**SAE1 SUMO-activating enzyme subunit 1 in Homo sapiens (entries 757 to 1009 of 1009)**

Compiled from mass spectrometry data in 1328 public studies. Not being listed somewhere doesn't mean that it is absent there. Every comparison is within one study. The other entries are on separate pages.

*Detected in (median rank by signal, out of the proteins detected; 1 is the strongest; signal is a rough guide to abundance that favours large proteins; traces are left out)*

hepatocyte spheroids	rank 2100 of 3100 (1 study)
tear fluid	rank 2100 of 3200 (2 studies, 2000 to 2300)
endometrium	rank 2500 of 4000 (1 study)
occipital cortex	rank 2400 of 3800 (1 study)
brain	rank 3000 of 5700 (2 studies, 1700 to 4400)
hepatocytes	rank 2500 of 3800 (4 studies, 2100 to 2800)
soleus muscle	rank 2800 of 4700 (2 studies, 2000 to 3600)
OV231 cells	rank 3600 of 7200 (1 study)
N/TERT-1 keratinocytes	rank 3500 of 6900 (1 study)
proximal tubular epithelial cells	rank 3400 of 6400 (1 study)
liver spheroids	rank 3300 of 5900 (1 study)
bronchoalveolar lavage fluid	rank 3000 of 4600 (1 study)
blastocyst	rank 3400 of 5800 (1 study)
entorhinal cortex	rank 3200 of 4800 (1 study)
interventricular septum	rank 3600 of 5400 (1 study)
CA1 region of hippocampus	rank 3700 of 5300 (1 study)
germinal vesicle oocytes	rank 4000 of 6000 (1 study)
PEO1 cells	rank 4100 of 6300 (1 study)

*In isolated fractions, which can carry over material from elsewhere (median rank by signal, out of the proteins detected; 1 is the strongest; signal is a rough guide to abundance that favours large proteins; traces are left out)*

HEK293 cells, cytosol	rank 120 of 2200 (2 studies, 83 to 160)
fibroblasts, cytosol (Homo sapiens with Murine respirovirus)	rank 250 of 5900 (1 study)
fibroblasts, cytosol	rank 260 of 6100 (1 study)
HEK293F cells, cytosol	rank 210 of 2900 (1 study)
MEG-01 cells, secretome	rank 220 of 2300 (1 study)
MIA PaCa-2 cells, soluble fraction	rank 220 of 2000 (1 study)
HEK293 cells, soluble fraction	rank 340 of 4300 (1 study)
Huh7 cells, cytoplasm	rank 390 of 5700 (1 study)
K562 cells, NP-40-soluble fraction	rank 450 of 5400 (1 study)
NCI-H2081 cells, culture medium	rank 240 of 1400 (1 study)
HEK293F cells, cytoplasm	rank 500 of 5700 (1 study)
U937 cells, culture medium	rank 310 of 2100 (1 study)
MCF7 cells, cytosol	rank 200 of 810 (1 study)
THP-1 cells, culture medium	rank 340 of 2000 (1 study)
Huh7 cells, culture medium	rank 290 of 1400 (1 study)
HEK293 cells, culture medium	rank 410 of 2500 (1 study)
LS1034 cells, culture medium	rank 620 of 5700 (1 study)
HCC4018 cells, culture medium	rank 320 of 1500 (1 study)
IMR-90 cells, insoluble fraction	rank 720 of 7300 (1 study)
pancreatic cancer cell lines, culture medium	rank 550 of 4100 (1 study)
MDS-L cells, nucleus	rank 430 of 2400 (1 study)
BEAS-2B cells, cytoplasm	rank 560 of 3800 (1 study)
PANC-1 cells, culture medium	rank 480 of 2800 (1 study)
lung cancer cell lines, culture medium	rank 590 of 4100 (1 study)
brain microvascular endothelial cells, culture medium	rank 390 of 1700 (1 study)
BxPC-3 cells, culture medium	rank 480 of 2600 (1 study)
Expi293F cells, extracellular vesicles	rank 520 of 2900 (1 study)
kidney organoids, cellular fraction	rank 630 of 4100 (1 study)
colorectal cancer cell lines, culture medium	rank 630 of 4100 (1 study)
AMO-1 cells, cell surface	rank 520 of 2700 (2 studies, 460 to 580)
A549 cells, culture medium	rank 540 of 2900 (2 studies, 370 to 710)
COLO 205 cells, culture medium	rank 480 of 2200 (1 study)
C-33 A cells, cytoplasm	rank 500 of 2300 (1 study)
SW480 cells, culture medium	rank 640 of 3700 (2 studies, 630 to 650)
KG-1a cells, SMA-resistant membranes	rank 550 of 2700 (1 study)
pancreatic ductal adenocarcinoma cells, secretome	rank 670 of 3100 (1 study)
cancer-associated fibroblasts, culture medium	rank 780 of 4100 (1 study)
glioblastoma cells, culture medium	rank 600 of 2300 (2 studies, 520 to 660)
HNSCC cell lines, culture medium	rank 680 of 3000 (1 study)
HCT116 cells, cytoplasm	rank 680 of 3000 (2 studies, 620 to 730)
HPDE cells, culture medium	rank 570 of 2000 (1 study)
MIA PaCa-2 cells, culture medium	rank 660 of 2500 (1 study)
fibroblasts, nucleus	rank 1100 of 6600 (1 study)
SU-DHL-5 cells, chromatin	rank 770 of 3400 (1 study)
blood plasma, depleted of abundant proteins	rank 620 of 2200 (1 study)
PC-3 cells, extracellular vesicles	rank 790 of 3600 (1 study)
pancreatic cancer cell lines, cell surface	rank 790 of 3600 (1 study)
naive pluripotent stem cells, chromatin	rank 1000 of 5600 (1 study)
HT-29 cells, culture medium	rank 640 of 2200 (1 study)
IMR-90 cells, soluble fraction	rank 1200 of 7100 (1 study)
HEK293 cells, nucleoplasm	rank 820 of 3400 (1 study)
fetal cortex cerebroids, cellular CHAPS-soluble fraction	rank 740 of 2700 (1 study)
brain microvascular endothelial cells, extracellular vesicles	rank 780 of 2900 (1 study)
HBEC34-KT cells, culture medium	rank 1000 of 5000 (1 study)
NBL-S cells, plasma membrane	rank 1000 of 4800 (1 study)
LNCaP cells, extracellular vesicles	rank 940 of 3800 (1 study)
MDA-MB-231 cells, cytosol	rank 1000 of 4200 (1 study)
retina, lysis buffer extract	rank 1100 of 4400 (1 study)
HEK293T cells, microsomes	rank 1300 of 6400 (1 study)
engineered vascular tissue, soluble extract	rank 1600 of 8100 (1 study)
fibroblasts, nucleus (Homo sapiens with Murine respirovirus)	rank 1500 of 6600 (1 study)
neuroblastoma xenograft, plasma membrane	rank 1200 of 4300 (1 study)
metastatic melanoma tissue, extracellular vesicles	rank 1500 of 6000 (1 study)
retina, RIPA buffer extract	rank 1300 of 4600 (1 study)
engineered vascular tissue, ECM-enriched extract (guanidine)	rank 1700 of 7800 (1 study)
NGP cells, plasma membrane	rank 1400 of 5500 (1 study)
BLaER1 cells, chromatin	rank 1400 of 4800 (1 study)
NB-EBC1 cells, plasma membrane	rank 1500 of 5000 (1 study)

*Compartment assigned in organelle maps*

cytosol (UniProt gives nucleus)	U2OS cells, Flp-In 293 cells, HEK293 cells, SGBS adipocytes, iPSC-CMs, CFBE41o- cells, A549 cells
nucleus	NCI-H1568 cells, NCI-H1975 cells, NCI-H2009 cells, iNeurons, HCT116 cells

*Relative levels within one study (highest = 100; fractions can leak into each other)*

fractions of HEK293 cells: cytosol 100, whole 60, plasma membrane 16, crude membranes 7
embryoid bodies 100, induced pluripotent stem cells 72, foreskin fibroblasts 48
HT-29 cells 100, induced pluripotent stem cells 64, RKO cells 57
embryoid bodies 100, embryonic stem cells 83, foreskin fibroblasts 53
SET-2 cells 100, KG-1a cells 87, NB4 cells 80, EOL-1 cells 79, down to SKM-1 cells 32
COR-L24 cells 100, TT cells 83, SU.86.86 cells 83, KYSE-270 cells 20
embryonic stem cells 100, 2102Ep cells 87, foreskin fibroblasts 41
HFE cells 100, MKN cells 85, NUGC cells 41
fractions of trophectoderm stem cells: whole 100
SNU-182 cells 100, Hep3B cells 97, PLC/PRF/5 cells 95, HLF cells 90, down to HuH-6 cells 44
K562 cells 100, LPS141 cells 87, SK-MEL-147 cells 84, BLM cells 83, down to NCI-H1975 cells 47
K562 cells 100, HEK293 cells 93, Jurkat cells 89, U2OS cells 76, down to GAMG cells 28
SNU-182 cells 100, Hep3B cells 97, PLC/PRF/5 cells 95, HLF cells 90, down to Huh-6 cells 44
NCI-H23 cells culture medium 100, NCI-H1975 cells culture medium 53, NCI-H1437 cells culture medium 40
PANC-1 cells 100, PANC-1 and stellate cell co-culture 85, pancreatic stellate cells 26
KURAMOCHI cells 100, A2780 cells 67, OVSAHO cells 58, CaOV3 cells 50, down to IGROV1 cells 39
fractions of neural stem cells: cytosol 100, whole 90, nucleus 22
MOLM-16 cells 100, K562 cells 64, NOMO-1 cells 48
fractions of HEK293T cells: whole 100, microsomes 67, REEP5-positive ER membrane vesicles 37
fractions of HEK293T cells: whole 100, microsomes 67, SEC61b-positive ER membrane vesicles 42

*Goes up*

HIV-1 and SARS-CoV-2 co-infection vs mock [primary human brain astrocytes cultured from healthy cortical tissue]: 1.3x (n=3)
CHIR99021 vs untreated [concentrated conditioned medium of human bone marrow-derived multipotent stromal cells cultured in serum-free medium]: 1.5x (n=4)
CHIR99021 plus IFN-gamma vs untreated [concentrated conditioned medium of human bone marrow-derived multipotent stromal cells cultured in serum-free medium]: 1.7x (n=4)
SARS-CoV-2 infection (24 h) vs mock [human Calu-3 cells]: 1.6x (n=3)
embryoid bodies vs iPSCs [embryoid bodies differentiated from human hi12 iPSCs vs human hi12 induced pluripotent stem cells]: 1.4x (n=3)
active eosinophilic esophagitis vs controls without active disease [esophageal biopsies from people]: 1.7x (n=15)
invasive carcinoma vs FOXJ1-negative epithelium [laser-microdissected epithelial cells from human fallopian tube lesions and high-grade serous carcinoma]: 1.5x (n=6)
heat shock vs control [crude chromatin fraction of human HEK293 cells]: 5x (n=3)
MG132 vs DMSO in complete medium [human HEK293T cells]: 1.5x (n=4)
MG132 vs DMSO in cysteine-free medium [human HEK293T cells]: 2.2x (n=4)
HNF4A DNA-binding domain deletion vs wild type, at day 9 [hepatic progenitor cells (day 9 of differentiation) derived from human embryonic stem cells]: 2x (n=4)
HNF4A DNA-binding domain deletion vs wild type, at day 16 [immature hepatocytes (day 16 of differentiation) derived from human embryonic stem cells]: 1.9x (n=4)
day 1 vs day 0 of neuronal differentiation [H9 human embryonic stem cells differentiating into induced neurons by NGN2 induction]: 1.3x (n=2)
day 2 vs day 0 of neuronal differentiation [H9 human embryonic stem cells differentiating into induced neurons by NGN2 induction]: 1.3x (n=2)
day 4 vs day 0 of neuronal differentiation [H9 human embryonic stem cells differentiating into induced neurons by NGN2 induction]: 1.5x (n=2)
day 6 vs day 0 of neuronal differentiation [H9 human embryonic stem cells differentiating into induced neurons by NGN2 induction]: 1.8x (n=2); this study has 3 more such comparisons
iPSC 201B7 vs parental dermal fibroblasts [human induced pluripotent stem cells 201B7 vs human dermal fibroblasts HDF1388 in culture]: 1.8x (n=3)
JC polyomavirus infection (day 14) vs mock infection [small extracellular vesicles from the supernatant of human iPSC-derived astrocytes]: 6.8x (n=4)
JC polyomavirus infection (day 21) vs mock infection [small extracellular vesicles from the supernatant of human iPSC-derived astrocytes]: 5.2x (n=4)
hepatocellular carcinoma tumor vs adjacent non-tumor tissue [liver tissue from patients with hepatocellular carcinoma]: 2.1x (n=124)
hepatocellular carcinoma tumor vs matched adjacent non-tumor tissue [liver tissue of hepatocellular carcinoma patients]: 1.6x (n=8)
lymphocyte-rich hepatocellular carcinoma vs adjacent normal tissue [formalin-fixed paraffin-embedded liver tissue from patients with hepatocellular carcinoma]: 2.4x (n=13)
large cell neuroendocrine carcinoma vs adenocarcinoma [early-stage non-small cell lung cancer tumours]: 1.5x (n=10)
squamous cell carcinoma vs adenocarcinoma [primary non-small cell lung tumours from patients]: 1.5x (n=24)
100 nM crenolanib vs DMSO control [extracellular vesicles secreted by human MOLM-14 acute myeloid leukemia cells]: 1.7x (n=3)
10 nM crenolanib plus 50 nM HPI-1 vs DMSO control [extracellular vesicles secreted by human MOLM-14 acute myeloid leukemia cells]: 1.6x (n=3)
day 21 neural stem cells vs day 0 iPSCs [3D neural stem cell spheroids derived from human SBAD2 iPSCs by neural induction vs human SBAD2 induced pluripotent stem cells]: 1.6x (n=5)
acinar cell carcinoma vs normal [formalin-fixed paraffin-embedded pancreas tissue from people]: 2.5x (n=9)
pancreatoblastoma vs normal [formalin-fixed paraffin-embedded pancreas tissue from people]: 3.8x (n=9)
pancreatic ductal adenocarcinoma vs normal [formalin-fixed paraffin-embedded pancreas tissue from people]: 2.3x (n=9)
5 uM brequinar (7 days) vs DMSO [human PaTu-8902 pancreatic cancer cells]: 2.4x (n=3)
synovial sarcoma vs undifferentiated pleomorphic sarcoma [formalin-fixed paraffin-embedded soft tissue sarcoma tumours from patients]: 1.7x (n=8)
semantic dementia vs non-demented controls [laser-microdissected grey matter of temporal cortex from human post-mortem brain]: 1.5x (n=22)

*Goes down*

6 Gy irradiation (48 h) vs untreated, in PBRM1 knockout cells [human 1BR3-hTERT immortalized fibroblasts]: 1.6x (n=2)
EBV infection (2 days) vs uninfected [primary B cells isolated from human peripheral blood and cultured]: 1.3x (n=3)
EBV infection (4 days) vs uninfected [primary B cells isolated from human peripheral blood and cultured]: 1.5x (n=3)
EBV infection (7 days) vs uninfected [primary B cells isolated from human peripheral blood and cultured]: 1.5x (n=3)
EBV infection (14 days) vs uninfected [primary B cells isolated from human peripheral blood and cultured]: 1.6x (n=3)
EBV infection (28 days) vs uninfected [primary B cells isolated from human peripheral blood and cultured]: 1.6x (n=3)
adipogenic differentiation (14 days) vs undifferentiated [human bone marrow-derived mesenchymal stromal cells expanded in culture]: 3.8x (n=5)
hESC-macrophage engraftment vs no macrophages, day 14 [engineered cardiac microtissues from human embryonic stem cell-derived cardiomyocytes and fibroblasts]: 1.8x (n=9)
cortical organoids (IDMA medium) vs undifferentiated iPSCs [10-week cortical organoids differentiated from human induced pluripotent stem cells vs human induced pluripotent stem cells (UCLiOO017-A-1 line)]: 2.6x (n=3)
cortical organoids (BrainPhys medium) vs undifferentiated iPSCs [10-week cortical organoids differentiated from human induced pluripotent stem cells vs human induced pluripotent stem cells (UCLiOO017-A-1 line)]: 2.8x (n=3)
STM METTL3 inhibitor vs DMSO [cultured human cells]: 1.4x (n=4)
cPDS vs untreated [human HEK293T cells]: 1.8x (n=5)
day 12 of hepatogenic differentiation vs day 0 undifferentiated [human induced pluripotent stem cells undergoing hepatogenic differentiation]: 2x (n=4)
day 12 of HC3X differentiation vs day 0 undifferentiated [human induced pluripotent stem cells undergoing hepatogenic differentiation]: 2.6x (n=4)
day 20 of HC3X differentiation vs day 0 undifferentiated [human induced pluripotent stem cells undergoing hepatogenic differentiation]: 2.6x (n=4)
Torin2 (24 h) vs DMSO [human HMC3 microglial cells]: 1.9x (n=3)
ionizing radiation-induced senescence vs proliferating cells [human hTERT RPE-1 retinal pigment epithelial cells]: 1.9x (n=4)
MERS-CoV infection (24 h) vs mock [human Huh7 hepatoma cells]: 1.5x (n=3)
Ngn2-induced neurons (18 days) vs hiPSCs [human hiPSC-derived Ngn2-induced neurons vs human hiPSCs]: 1.9x (n=2)
ATG12 knockout vs wild type [day-12 induced neurons derived from human H9 embryonic stem cells]: 1.4x (n=3)
day 40 neurons vs undifferentiated iPSCs [human iPSC-derived NGN2-induced glial-free excitatory neurons (igNeurons) differentiated from iPSCs]: 4.1x (n=3)
aneurysm tissue without thrombus vs control aorta [infrarenal abdominal aorta tissue from human adults]: 1.6x (n=5)
day 60 vs day 5 of maturation, wild type [human iPSC-derived cardiomyocytes]: 6.9x (n=3)
day 60 vs day 5 of maturation, cTnC D65A mutant [human iPSC-derived cardiomyocytes]: 2.5x (n=3)
day 14 of neuronal differentiation vs undifferentiated iPSCs [human KOLF2.1J iPSCs differentiated into neurons in culture]: 1.6x (n=5)
day 21 of neuronal differentiation vs undifferentiated iPSCs [human KOLF2.1J iPSCs differentiated into neurons in culture]: 2.2x (n=5)
day 28 of neuronal differentiation vs undifferentiated iPSCs [human KOLF2.1J iPSCs differentiated into neurons in culture]: 2.1x (n=5)
day 5 vs day 0 of doxycycline-induced NGN3 differentiation [human NGN3-inducible iPSC-derived neurons (NGN3m line) differentiated in culture]: 2.1x (n=3)
day 5 vs day 3 of doxycycline-induced NGN3 differentiation [human NGN3-inducible iPSC-derived neurons (NGN3m line) differentiated in culture]: 2.7x (n=3)
day 9 of differentiation vs day 0 iPSCs [human Ff-I01 iPSCs differentiated into hepatocyte-like cells in 2D culture]: 1.8x (n=3)
day 11 of differentiation vs day 0 iPSCs [human Ff-I01 iPSCs differentiated into hepatocyte-like cells in 2D culture]: 2.4x (n=3)
day 13 of differentiation vs day 0 iPSCs [human Ff-I01 iPSCs differentiated into hepatocyte-like cells in 2D culture]: 3.5x (n=3)
day 17 of differentiation vs day 0 iPSCs [human Ff-I01 iPSCs differentiated into hepatocyte-like cells in 2D culture]: 7.1x (n=2)
day 21 of differentiation vs day 0 iPSCs [human Ff-I01 iPSCs differentiated into hepatocyte-like cells in 2D culture]: 4.7x (n=3)
differentiation day 3 (72 h) vs proliferating myoblasts (day -1) [immortalized human KM155C25 skeletal muscle satellite cells]: 1.3x (n=3)
differentiation day 4 (96 h) vs proliferating myoblasts (day -1) [immortalized human KM155C25 skeletal muscle satellite cells]: 1.4x (n=3)
LNCaP prostate cancer cells vs benign RWPE-1 cells, both in MEM [human LNCaP prostate cancer cells vs human RWPE-1 benign prostate epithelial cells]: 1.8x (n=3)
lung adenocarcinoma vs matched adjacent normal lung [surgically resected lung tissue from lung adenocarcinoma patients]: 6x (n=22)
M1 macrophages vs monocytes [monocyte-derived myeloid cells from healthy human blood donors vs monocytes from healthy human blood donors]: 1.8x (n=3)
PLXNB2 siRNA knockdown vs control siRNA, both as clusters [human MDA-MB-231 breast cancer cells]: 1.6x (n=3)
palbociclib (7 days) vs DMSO, in serum-containing medium [human MDA-MB-231 breast cancer cells]: 1.8x (n=2)
palbociclib (7 days) vs DMSO, serum-free medium for the last 24 h [human MDA-MB-231 breast cancer cells]: 1.6x (n=3)
MDA-MB-231 triple-negative breast cancer cells vs non-tumorigenic MCF-10A cells [human MDA-MB-231 breast cancer cells vs human MCF-10A breast epithelial cells]: 1.6x (n=9)
radioresistant vs parental (radiosensitive) [human MDA-MB-231 triple-negative breast cancer cells]: 1.5x (n=3)
CPYPP (10 µM, 24 h) vs untreated [human MDA-MB-435 cells]: 2.1x (n=2)
day 10 vs day 1 of differentiation, with IGF1 [primary human myotubes differentiated in culture from skeletal muscle myoblasts in serum-free medium]: 1.6x (n=4)
cisplatin-induced drug-resistant cells vs parental [single human PC3 prostate cancer cells]: 1.6x (n=72)
day 8 vs day 0 of neuronal induction, 2D culture [human ReNcell neural stem cells differentiated into neurons]: 1.4x (n=2)
day 18 vs day 0 of neuronal induction, 2D culture [human ReNcell neural stem cells differentiated into neurons]: 1.6x (n=2)
day 8 vs day 0 of neuronal induction, 3D culture [human ReNcell neural stem cells differentiated into neurons]: 1.5x (n=2)
day 18 vs day 0 of neuronal induction, 3D culture [human ReNcell neural stem cells differentiated into neurons]: 1.8x (n=2)
palbociclib alone (enlarged) vs palbociclib plus Torin1 for 6 days [human RPE1 cells arrested in G1 with palbociclib]: 1.3x (n=3)
retinoic acid in 10% FBS for 6 days vs undifferentiated [human SH-SY5Y neuroblastoma cells]: 1.9x (n=3)
oxaliplatin vs untreated, both with OGT knockdown [human SW620 colorectal cancer cells]: 2x (n=3)
SW620 vs SW480 cells [human SW620 colorectal adenocarcinoma cells vs human SW480 colorectal adenocarcinoma cells]: 1.4x (n=3)
Sertoli cell only syndrome vs obstructive azoospermia with normal spermatogenesis [formalin-fixed paraffin-embedded testis biopsies from men with azoospermia]: 1.7x (n=9)
TNF plus cycloheximide (4 h) vs before treatment [culture supernatant of human THP-1 cells]: 1.6x (n=4)
squamous cell carcinoma vs basal cell carcinoma [tumour interstitial fluid from human skin tumour biopsies]: 3.1x (n=7)

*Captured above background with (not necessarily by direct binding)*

HA-SARS-CoV ORF3b pull-down vs control pull-down [anti-HA pull-downs from human A549 cells expressing HA-tagged viral proteins]: quantified only in SARS ORF3b (n=4)
3xFLAG-AMBRA1 pull-down vs 3xFLAG alone, both with pevonedistat [anti-FLAG pull-downs from human BT-12 atypical teratoid rhabdoid tumor cells]: 2.7x (n=5)
1 µM EdU vs no EdU [EdU-labelled chromatin pull-downs from human cultured cells]: quantified only in 1 µM EdU (n=3)
50 µM EdU vs no EdU [EdU-labelled chromatin pull-downs from human cultured cells]: quantified only in 50 µM EdU (n=3)
AGT-Mi-expressing cells vs untransfected cells, anti-AGT pull-down [anti-AGT immunoprecipitates from human HEK293 cells]: 2x (n=3)
HA-CCDC127 pull-down vs mock, both in FAM136A knockout cells [anti-HA immunoprecipitates from human HEK293 Flp-In T-REx FAM136A knockout cells grown on glucose]: 3.6x (n=4)
anti-FLAG pull-down of 3xFLAG-RIPK2 vs IgG control pull-down [immunoprecipitates from RIPK2-knockout human HEK293T cells transfected with RIPK2 constructs]: 4x (n=4)
SFB-FAM134B pull-down vs SFB-empty pull-down, both with non-targeting siRNA [pull-downs of SFB-tagged proteins from human HEK293T cells]: 2.7x (n=3)
full-length HA-NS1 (F103/M106, G184) pull-down vs untransfected control [anti-HA pull-downs from human HEK293T cells]: quantified only in NS1 R/FM/G (n=4)
AIFM1-HA pull-down vs mock [anti-HA pull-downs from human HEK293T AIFM1 knockout cells]: 2.5x (n=4)
APEX2-lamin A fusion vs free APEX2 [streptavidin pull-downs of biotinylated proteins from live human HEK293T cells expressing APEX2 constructs]: 3.1x (n=4)
ERα-Flag BAR without doxycycline vs with doxycycline (ERα-Flag silenced) [anti-Flag BAR pull-downs from human MCF7-Tet-Off cells with inducible ERα-Flag]: 4.3x (n=3)
ERα BAR vs no-primary-antibody control [BAR pull-downs from human MCF7 cells]: quantified only in ERα BAR (n=3)
Flag-UBL3 pull-down vs Flag empty vector [anti-FLAG pull-downs from human MDA-MB-231 cells]: quantified only in Flag-UBL3 (n=3)
RNF4-TULIP2 pull-down vs RNF4-TULIP2-ΔGG pull-down [Ni-NTA pull-downs of RNF4-TULIP2 constructs from human U2OS cells]: quantified only in RNF4-TULIP2 (n=2)
SUMO2/3 pull-down vs IgG control pull-down, vehicle-treated [RIME chromatin pull-downs from human VCaP cells]: 34x (n=3)

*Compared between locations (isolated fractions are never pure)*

embryonal carcinoma cells vs foreskin fibroblasts [Homo sapiens]: 2.2x higher (n=3)
blood outgrowth endothelial cells vs umbilical vein endothelial cells, both untreated [Homo sapiens]: 1.5x lower (n=3)
nucleus vs cytosol, resting cells [Homo sapiens CD4+ T cells]: 3.5x lower (n=3)
membrane/organelle fraction vs cytosol, resting cells [Homo sapiens CD4+ T cells]: 2.3x lower (n=3)
nucleus vs cytoplasm in mock-infected cells [Homo sapiens cultured cells]: 12x lower (n=4)
supermeres vs extracellular vesicle pellet, 3D culture [conditioned medium of human DiFi colorectal cancer cells]: 5.4x lower (n=3)
embryonic stem cells vs foreskin fibroblasts [Homo sapiens]: 2.5x higher (n=3)
foreskin fibroblasts vs H9 embryonic stem cells [Homo sapiens]: 1.6x lower (n=3)
foreskin fibroblasts vs HS980 embryonic stem cells [Homo sapiens]: 1.7x lower (n=3)
nuclear vs cytoplasmic fraction, mock-infected [Homo sapiens foreskin fibroblasts]: 9.2x lower (n=3)
nuclear fraction vs cytoplasmic fraction [Homo sapiens HEK293F cells]: 4.5x lower (n=4)
microsomes vs cell lysate [human HEK293T cells expressing cleavable epitope-tagged REEP5]: 1.6x lower (n=3)
microsomes vs cell lysate [human HEK293T cells expressing cleavable epitope-tagged SEC61b]: 1.4x lower (n=3)
HT-29 cells vs iPSCs [Homo sapiens]: 1.5x higher (n=3)
Huh-7 Lunet hepatoma cells vs HEK293 cells [Homo sapiens]: 1.6x higher (n=4)
100,000 g pellet vs 10,000 g pellet [extracellular vesicles from conditioned medium of human Jurkat cells]: 2.1x lower (n=3)
KURAMOCHI vs OVSAHO cells [Homo sapiens]: 1.6x higher (n=6)
KURAMOCHI vs NIHOVCAR3 cells [Homo sapiens]: 2.1x higher (n=6)
KURAMOCHI vs CAOV3 cells [Homo sapiens]: 2x higher (n=6)
low-density vs normal-density neutrophils, both after surgery [Homo sapiens]: 4.4x higher (n=4)
MCF-7 vs HEK293 cells [Homo sapiens]: 1.6x lower (n=3)
monocytes vs CD8+ T cells [Homo sapiens]: 2x lower (n=4)
nucleus vs whole cell input [human neural stem cells]: 4x lower (n=4)
nucleus vs cytosol [human neural stem cells]: 4.6x lower (n=4)
SCC-25 cells vs HSC-6 cells [Homo sapiens]: 5.1x higher (n=3)
small membrane-bound remnants vs cell lysate [human SW620 colorectal cancer cells]: 2.5x lower (n=3)

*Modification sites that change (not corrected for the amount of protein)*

S12 phosphorylation (Q9UBE0): USP7 inhibitor (4 h) vs untreated [human retinal pigment epithelial cells]: 1.3x higher (n=2)
S12 phosphorylation (Q9UBE0): DYRK1B-SFB overexpression (doxycycline, 36 h) vs DYRK1B control line [human RPE1 epithelial cells]: 1.4x higher (n=2)
S12 phosphorylation (Q9UBE0): insulin (10 nM, 15 min) vs unstimulated [human SH-SY5Y neuroblastoma cells, serum-starved for 4 h]: 1.5x higher (n=5)
S12 phosphorylation (Q9UBE0): 8 days vs 0 min of differentiation [human pluripotent stem cells differentiating into cerebral organoids]: 1.5x lower (n=4)
S185 phosphorylation (Q9UBE0): 30 min anti-IgM stimulation vs unstimulated, both with DMSO solvent [human BL-2 Burkitt lymphoma cells]: 1.9x higher (n=2)
S185 phosphorylation (Q9UBE0): USP7 inhibitor (2 h) vs untreated [human retinal pigment epithelial cells]: 4x higher (n=3)
S185 phosphorylation (Q9UBE0): USP7 inhibitor (4 h) vs untreated [human retinal pigment epithelial cells]: 2.7x higher (n=2)
S185 phosphorylation (Q9UBE0): okadaic acid vs untreated [human retinal pigment epithelial cells]: 1.5x higher (n=3)
S185 phosphorylation (Q9UBE0): kinase-dead DYRK1A(K188R)-SFB vs wild-type DYRK1A-SFB overexpression [human RPE-1 retinal pigment epithelial cells]: 2.4x higher (n=4)
S185 phosphorylation (Q9UBE0): SCF (30 min) vs untreated [human skin-derived mast cells cultured from skin]: quantified only in SCF 30 min (n=3)
S185 phosphorylation (Q9UBE0): SCF (30 min) vs untreated [human skin-derived mast cells cultured from foreskin tissue]: quantified only in SCF 30 min (n=3)
S185 phosphorylation (Q9UBE0): LB-100 (4 µM, 12 h) vs untreated [human SW-480 colorectal adenocarcinoma cells]: quantified only in LB-100 (n=4)